**Ser-Leu-Arg**

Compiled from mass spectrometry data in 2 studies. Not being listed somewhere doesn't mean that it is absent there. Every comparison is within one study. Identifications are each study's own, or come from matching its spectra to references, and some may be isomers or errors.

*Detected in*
• jejunum lumen (Homo sapiens) | 1 study
• small intestine lumen (microbial community with Homo sapiens) | 1 study
• stool (microbial community with Homo sapiens) | 1 study